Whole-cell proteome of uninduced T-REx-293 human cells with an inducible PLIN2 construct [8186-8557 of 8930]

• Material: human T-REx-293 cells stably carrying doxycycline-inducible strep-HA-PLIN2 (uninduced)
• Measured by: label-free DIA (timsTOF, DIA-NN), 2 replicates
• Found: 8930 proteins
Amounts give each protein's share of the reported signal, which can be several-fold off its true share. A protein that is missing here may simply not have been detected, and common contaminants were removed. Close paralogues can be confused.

| gene name | amount (ppm) | detected in |
| --- | --- | --- |
| CCND2 | 6.3 | 2/2 |
| ARAP3 | 6.3 | 2/2 |
| TTLL5 | 6.3 | 2/2 |
| AP5S1 | 6.3 | 2/2 |
| PPDPF | 6.3 | 2/2 |
| ZNF776 | 6.3 | 2/2 |
| DYRK1B | 6.3 | 2/2 |
| FAM200C | 6.3 | 2/2 |
| RNASEH1 | 6.3 | 2/2 |
| UQCC3 | 6.3 | 2/2 |
| WDFY2 | 6.3 | 2/2 |
| KYNU | 6.3 | 1/2 |
| TIGD2 | 6.3 | 2/2 |
| ZNF227 | 6.3 | 2/2 |
| FAM117A | 6.2 | 2/2 |
| DYNLT3 | 6.2 | 2/2 |
| CECR2 | 6.2 | 2/2 |
| TATDN2 | 6.2 | 2/2 |
| KAT6B | 6.2 | 2/2 |
| ATP9B/ATP9A | 6.2 | 2/2 |
| LTO1 | 6.2 | 2/2 |
| GAS1 | 6.2 | 2/2 |
| TCEAL8 | 6.2 | 2/2 |
| FBLN1 | 6.2 | 2/2 |
| JADE2 | 6.2 | 2/2 |
| ZMYM5 | 6.2 | 2/2 |
| FOLR1 | 6.2 | 1/2 |
| SLC35C2 | 6.2 | 2/2 |
| UQCRH | 6.2 | 2/2 |
| RNF31 | 6.2 | 2/2 |
| ARHGAP28 | 6.2 | 2/2 |
| ZBTB12 | 6.2 | 2/2 |
| COL18A1 | 6.1 | 2/2 |
| ITPKA | 6.1 | 2/2 |
| MBOAT1 | 6.1 | 2/2 |
| APOBEC3B | 6.1 | 2/2 |
| ZNF274 | 6.1 | 2/2 |
| NTN1 | 6.1 | 2/2 |
| GON7 | 6.1 | 2/2 |
| PWWP3A | 6.1 | 2/2 |
| ZNF22 | 6.1 | 2/2 |
| CPQ | 6.1 | 2/2 |
| TIGD1 | 6.1 | 2/2 |
| TCF19 | 6.1 | 2/2 |
| PIAS3 | 6.1 | 2/2 |
| NR3C2 | 6.1 | 2/2 |
| TACC2 | 6.1 | 2/2 |
| CNST | 6 | 2/2 |
| TMEM62 | 6 | 2/2 |
| NEU3 | 6 | 2/2 |
| FANCF | 6 | 2/2 |
| TSKU | 6 | 1/2 |
| IER2 | 6 | 2/2 |
| EMILIN3 | 6 | 2/2 |
| YIPF1 | 6 | 2/2 |
| UVSSA | 6 | 2/2 |
| ARAP2 | 6 | 2/2 |
| AHDC1 | 6 | 2/2 |
| S100PBP | 6 | 2/2 |
| ZCCHC2 | 6 | 2/2 |
| REXO5 | 6 | 2/2 |
| ZNF3 | 6 | 2/2 |
| BBS9 | 6 | 2/2 |
| ZNF614 | 6 | 2/2 |
| CCDC32 | 6 | 2/2 |
| CARD8 | 6 | 2/2 |
| PHF19 | 6 | 2/2 |
| JRKL | 6 | 2/2 |
| DZIP3 | 6 | 2/2 |
| SSH2 | 6 | 2/2 |
| FAM210B | 6 | 2/2 |
| RETREG2 | 5.9 | 2/2 |
| NAT8L | 5.9 | 2/2 |
| PIM1 | 5.9 | 2/2 |
| SFXN5 | 5.9 | 2/2 |
| CEP95 | 5.9 | 2/2 |
| SMOC1 | 5.9 | 2/2 |
| CPM | 5.9 | 2/2 |
| CCDC61 | 5.9 | 2/2 |
| IFI35 | 5.9 | 2/2 |
| CUL9 | 5.9 | 2/2 |
| DENND3 | 5.9 | 2/2 |
| GALNT10 | 5.9 | 2/2 |
| ZNF45 | 5.9 | 2/2 |
| ASB7 | 5.9 | 2/2 |
| SFR1 | 5.9 | 2/2 |
| ZNF280D | 5.9 | 2/2 |
| RNF166 | 5.9 | 2/2 |
| ANK1 | 5.9 | 2/2 |
| MAPKAPK5 | 5.9 | 2/2 |
| EGFL7 | 5.9 | 2/2 |
| LRP5 | 5.8 | 2/2 |
| VASN | 5.8 | 2/2 |
| DCBLD1 | 5.8 | 2/2 |
| SKIL | 5.8 | 2/2 |
| ZBTB39 | 5.8 | 2/2 |
| SLC29A3 | 5.8 | 2/2 |
| ZBTB24 | 5.8 | 2/2 |
| BORCS8 | 5.8 | 2/2 |
| ASAP2 | 5.8 | 2/2 |
| LIMK2 | 5.8 | 2/2 |
| BCL2L2 | 5.8 | 2/2 |
| SLC25A38 | 5.8 | 2/2 |
| FGD1 | 5.8 | 2/2 |
| NLGN4X/NLGN4Y/NLGN2 | 5.8 | 2/2 |
| NINL | 5.8 | 2/2 |
| P3H2 | 5.8 | 2/2 |
| AASDH | 5.8 | 2/2 |
| GTF2A2 | 5.7 | 2/2 |
| IFFO1 | 5.7 | 2/2 |
| MOCOS | 5.7 | 2/2 |
| PITX2 | 5.7 | 2/2 |
| TEDC2 | 5.7 | 2/2 |
| NUDT22 | 5.7 | 2/2 |
| SMURF2 | 5.7 | 2/2 |
| ADAMTS13 | 5.7 | 2/2 |
| ZNF526 | 5.7 | 2/2 |
| SLC25A29 | 5.7 | 2/2 |
| CARD19 | 5.7 | 2/2 |
| ZNF544 | 5.7 | 2/2 |
| SAMD4A | 5.7 | 2/2 |
| FBXL16 | 5.7 | 2/2 |
| RGN | 5.7 | 2/2 |
| CLSTN3 | 5.7 | 2/2 |
| SEPSECS | 5.7 | 2/2 |
| RNF130 | 5.7 | 2/2 |
| RHBDF2 | 5.7 | 2/2 |
| FBXO33 | 5.7 | 2/2 |
| ZSWIM6 | 5.7 | 2/2 |
| LPIN1 | 5.7 | 2/2 |
| PRKCQ | 5.7 | 2/2 |
| CDH1 | 5.7 | 2/2 |
| NPHP4 | 5.6 | 2/2 |
| DHDH | 5.6 | 2/2 |
| TM2D3 | 5.6 | 2/2 |
| PRR5 | 5.6 | 2/2 |
| ZNF595 | 5.6 | 2/2 |
| FHOD3 | 5.6 | 2/2 |
| UBXN2B | 5.6 | 2/2 |
| NPHP3 | 5.6 | 2/2 |
| BICC1 | 5.6 | 2/2 |
| SULT1A3/SULT1A4 | 5.6 | 2/2 |
| PLEKHM1 | 5.6 | 2/2 |
| FRRS1 | 5.6 | 2/2 |
| ODAD2 | 5.6 | 2/2 |
| CDC25B | 5.6 | 2/2 |
| RCOR2 | 5.6 | 2/2 |
| HPDL | 5.6 | 1/2 |
| ASXL1 | 5.6 | 2/2 |
| ABHD5 | 5.6 | 2/2 |
| C2CD3 | 5.6 | 2/2 |
| KLHDC3 | 5.6 | 2/2 |
| GLI2 | 5.6 | 2/2 |
| HIVEP1 | 5.6 | 2/2 |
| Mgu | 5.6 | 1/2 |
| MKNK2 | 5.6 | 2/2 |
| ZNF358 | 5.6 | 2/2 |
| MYO1G | 5.6 | 1/2 |
| WSB1 | 5.6 | 2/2 |
| METTL6 | 5.5 | 2/2 |
| WDR53 | 5.5 | 2/2 |
| CGREF1 | 5.5 | 2/2 |
| PRAG1 | 5.5 | 2/2 |
| HNMT | 5.5 | 2/2 |
| TRAIP | 5.5 | 2/2 |
| SOX13 | 5.5 | 2/2 |
| SYN2 | 5.5 | 2/2 |
| RHPN2 | 5.5 | 2/2 |
| PUS10 | 5.5 | 2/2 |
| ZBTB9 | 5.5 | 2/2 |
| TPGS2 | 5.5 | 2/2 |
| TCEA2 | 5.5 | 2/2 |
| ALX1 | 5.5 | 2/2 |
| ABLIM2 | 5.5 | 1/2 |
| RBP7 | 5.5 | 2/2 |
| POLQ | 5.5 | 2/2 |
| NBEAL1 | 5.5 | 2/2 |
| TMEM143 | 5.5 | 2/2 |
| TPST2 | 5.5 | 2/2 |
| LRP10 | 5.5 | 2/2 |
| FCHSD1 | 5.4 | 1/2 |
| ST3GAL2 | 5.4 | 2/2 |
| SERINC3 | 5.4 | 2/2 |
| RGPD1/RGPD2 | 5.4 | 2/2 |
| ZFAND2B | 5.4 | 2/2 |
| SAMSN1 | 5.4 | 1/2 |
| PLEK2 | 5.4 | 1/2 |
| CDYL2 | 5.4 | 2/2 |
| CDH3 | 5.4 | 2/2 |
| SRCIN1 | 5.4 | 2/2 |
| STK32C | 5.4 | 2/2 |
| AKR1C2/AKR1C1 | 5.4 | 1/2 |
| BST2 | 5.4 | 2/2 |
| FAN1 | 5.4 | 2/2 |
| KIFC3 | 5.4 | 2/2 |
| DCLK2 | 5.4 | 2/2 |
| SMURF1 | 5.4 | 2/2 |
| FZD3 | 5.4 | 2/2 |
| TRIM44 | 5.4 | 2/2 |
| LENG9 | 5.4 | 2/2 |
| PPP1R14A | 5.4 | 2/2 |
| ZNF354A | 5.4 | 2/2 |
| TAF1A | 5.4 | 2/2 |
| PBX3 | 5.4 | 2/2 |
| GPSM3 | 5.3 | 1/2 |
| LZTS3 | 5.3 | 2/2 |
| MRNIP | 5.3 | 2/2 |
| CKM | 5.3 | 2/2 |
| PDIK1L | 5.3 | 2/2 |
| FBXL14 | 5.3 | 2/2 |
| IFIH1 | 5.3 | 2/2 |
| HDAC5 | 5.3 | 2/2 |
| MAFG | 5.3 | 2/2 |
| COA4 | 5.3 | 2/2 |
| TMEM178B | 5.2 | 2/2 |
| FRMPD4 | 5.2 | 2/2 |
| FAM219A | 5.2 | 2/2 |
| MARVELD3 | 5.2 | 2/2 |
| VASH1 | 5.2 | 2/2 |
| IRAK1BP1 | 5.2 | 2/2 |
| USP40 | 5.2 | 2/2 |
| C19orf44 | 5.2 | 2/2 |
| GRID1 | 5.2 | 2/2 |
| E2F5 | 5.2 | 2/2 |
| ITGB1BP1 | 5.2 | 2/2 |
| SNX33 | 5.2 | 2/2 |
| RAD54L | 5.2 | 2/2 |
| FIZ1 | 5.2 | 2/2 |
| DDIT4 | 5.2 | 2/2 |
| GALNT16 | 5.2 | 2/2 |
| POLM | 5.2 | 2/2 |
| RAB9B | 5.2 | 2/2 |
| TCHP | 5.2 | 2/2 |
| KLHL8 | 5.2 | 2/2 |
| COL4A1 | 5.2 | 2/2 |
| CTC1 | 5.2 | 2/2 |
| ABCA2 | 5.2 | 2/2 |
| PLIN2 | 5.1 | 1/2 |
| NSUN3 | 5.1 | 2/2 |
| CYP7B1 | 5.1 | 2/2 |
| ZNF174 | 5.1 | 2/2 |
| ETV6 | 5.1 | 2/2 |
| NEIL3 | 5.1 | 2/2 |
| CRY1/CRY2 | 5.1 | 2/2 |
| KLF4 | 5.1 | 2/2 |
| INAFM2 | 5.1 | 2/2 |
| CLK1 | 5.1 | 2/2 |
| COLGALT2 | 5.1 | 1/2 |
| COL7A1 | 5.1 | 2/2 |
| GREB1L | 5.1 | 2/2 |
| COX11 | 5.1 | 2/2 |
| TGFBR3 | 5 | 2/2 |
| DNAL1 | 5 | 2/2 |
| TPST1 | 5 | 2/2 |
| MYPN | 5 | 2/2 |
| DYNLT2B | 5 | 2/2 |
| PCDHGB5 | 5 | 2/2 |
| CTSS | 5 | 1/2 |
| SNRNP35 | 5 | 2/2 |
| S100A6 | 5 | 2/2 |
| SLC44A2 | 5 | 2/2 |
| LAMB3 | 5 | 1/2 |
| SGMS2 | 5 | 2/2 |
| MICU3 | 5 | 2/2 |
| HROB | 4.9 | 2/2 |
| ABHD18 | 4.9 | 2/2 |
| ABCC3 | 4.9 | 2/2 |
| WIPF1 | 4.9 | 2/2 |
| NDST2 | 4.9 | 2/2 |
| DLC1 | 4.9 | 2/2 |
| SLC9A7 | 4.9 | 2/2 |
| EDEM1 | 4.9 | 2/2 |
| FLRT3 | 4.9 | 2/2 |
| LPIN3 | 4.9 | 2/2 |
| LAMTOR4 | 4.9 | 1/2 |
| MLF1 | 4.9 | 1/2 |
| HSBP1 | 4.9 | 1/2 |
| ESCO1 | 4.9 | 2/2 |
| LAPTM4A | 4.9 | 2/2 |
| CCDC9B | 4.8 | 2/2 |
| GMIP | 4.8 | 2/2 |
| DMRT3 | 4.8 | 2/2 |
| STX11 | 4.8 | 2/2 |
| ABCD4 | 4.8 | 2/2 |
| CLUAP1 | 4.8 | 2/2 |
| ZNF212 | 4.8 | 2/2 |
| PRIMPOL | 4.8 | 2/2 |
| ARHGAP6 | 4.8 | 1/2 |
| ZNF91 | 4.8 | 2/2 |
| TBC1D30 | 4.8 | 2/2 |
| HACD1 | 4.8 | 2/2 |
| PFKFB4 | 4.8 | 1/2 |
| ZHX3 | 4.7 | 2/2 |
| SEPTIN5 | 4.7 | 2/2 |
| SLC30A4 | 4.7 | 2/2 |
| PPP2R5B | 4.7 | 2/2 |
| IQSEC2 | 4.7 | 2/2 |
| PTPRC | 4.7 | 2/2 |
| ARHGEF40 | 4.7 | 2/2 |
| MTURN | 4.7 | 2/2 |
| PLAG1 | 4.7 | 2/2 |
| NPRL2 | 4.7 | 2/2 |
| IFFO2 | 4.7 | 2/2 |
| HIVEP2 | 4.7 | 2/2 |
| SHROOM1 | 4.7 | 2/2 |
| ZBTB5 | 4.7 | 2/2 |
| ZDHHC8 | 4.7 | 2/2 |
| MIB2 | 4.7 | 2/2 |
| SLC25A37 | 4.6 | 1/2 |
| CBFA2T3 | 4.6 | 1/2 |
| RNF149 | 4.6 | 2/2 |
| CACNB3/CACNB2 | 4.6 | 2/2 |
| TMEM132A | 4.6 | 2/2 |
| DUS4L | 4.6 | 2/2 |
| DENND1B | 4.6 | 2/2 |
| BCAR3 | 4.6 | 2/2 |
| MMAA | 4.6 | 2/2 |
| CFH | 4.6 | 1/2 |
| EDEM2 | 4.6 | 2/2 |
| TBC1D8B | 4.6 | 2/2 |
| INPP4B | 4.6 | 2/2 |
| NEK6 | 4.6 | 2/2 |
| SLC9B2 | 4.6 | 2/2 |
| LGR5 | 4.6 | 2/2 |
| TRAK2 | 4.6 | 2/2 |
| SEMA3C | 4.6 | 2/2 |
| VLDLR | 4.6 | 2/2 |
| PIP4P2 | 4.5 | 2/2 |
| GXYLT2 | 4.5 | 2/2 |
| STON1 | 4.5 | 2/2 |
| ZNF107 | 4.5 | 2/2 |
| RAB30 | 4.5 | 2/2 |
| INO80D | 4.5 | 2/2 |
| VANGL2 | 4.5 | 2/2 |
| TET1 | 4.5 | 2/2 |
| ARHGDIB | 4.5 | 1/2 |
| PITPNM1 | 4.5 | 2/2 |
| ZSCAN12 | 4.5 | 2/2 |
| MAGEA9 | 4.5 | 1/2 |
| CASP10 | 4.5 | 2/2 |
| GBP2 | 4.5 | 1/2 |
| EYA2 | 4.5 | 2/2 |
| TCAIM | 4.5 | 2/2 |
| CLMP | 4.4 | 2/2 |
| TMTC4 | 4.4 | 2/2 |
| KLF5 | 4.4 | 2/2 |
| SNTA1 | 4.4 | 2/2 |
| LRP1 | 4.4 | 2/2 |
| ENKD1 | 4.4 | 2/2 |
| PSMB8 | 4.4 | 1/2 |
| SPPL2A | 4.4 | 2/2 |
| AKAP7 | 4.4 | 2/2 |
| DALRD3 | 4.4 | 2/2 |
| RNF216 | 4.4 | 2/2 |
| MAN1C1 | 4.3 | 2/2 |
| HOMER3 | 4.3 | 2/2 |
| AMPD3 | 4.3 | 2/2 |
| CDC42EP2 | 4.3 | 2/2 |
| SIDT2 | 4.3 | 2/2 |
| ZNF566 | 4.3 | 2/2 |
| DUSP16 | 4.3 | 2/2 |
| FMNL1 | 4.3 | 1/2 |
| NAGPA | 4.3 | 2/2 |
| CDK18 | 4.3 | 2/2 |
| KRT7 | 4.3 | 1/2 |
| RAP1GAP2 | 4.3 | 1/2 |
| E4F1 | 4.2 | 2/2 |
| TRO | 4.2 | 2/2 |
| ARHGEF28 | 4.2 | 2/2 |
| DEPDC5 | 4.2 | 2/2 |
| TK2 | 4.2 | 2/2 |
| IL3RA | 4.2 | 1/2 |